Cavia porcellus Pcm1 pericentriolar material 1 protein isoform X1

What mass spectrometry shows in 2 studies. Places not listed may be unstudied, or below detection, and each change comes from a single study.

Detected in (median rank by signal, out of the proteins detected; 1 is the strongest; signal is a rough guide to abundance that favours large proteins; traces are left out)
- retina; rank 1400 of 6600 (1 study)

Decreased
- left ventricle free wall of guinea pig hearts | aortic constriction plus isoproterenol heart failure vs sham control | 1.3-fold (n=4)

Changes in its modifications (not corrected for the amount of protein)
- S1002 phosphorylation (XP_013007088.1): left ventricle free wall of guinea pig hearts | aortic constriction plus isoproterenol heart failure vs sham control | 1.6-fold lower (n=4)
- S1137 phosphorylation (XP_013007088.1): left ventricle free wall of guinea pig hearts | aortic constriction plus isoproterenol heart failure vs sham control | 1.6-fold lower (n=4)